## Thiol protease aleurain (LOC107907097) in Gossypium hirsutum

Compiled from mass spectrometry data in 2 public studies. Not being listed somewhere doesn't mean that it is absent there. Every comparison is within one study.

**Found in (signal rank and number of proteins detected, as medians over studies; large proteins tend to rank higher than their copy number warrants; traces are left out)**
- anther	rank 180 of 3100 (1 study)
- mature pollen	rank 730 of 4400 (1 study)
- leaf	rank 640 of 3000 (1 study)
- pollen, binucleate microspore stage	rank 850 of 4500 (1 study)
- pollen	rank 520 of 810 (1 study)
- pollen, uninucleate microspore stage	rank 1700 of 4400 (1 study)
- pollen, tetrad stage	rank 1800 of 4400 (1 study)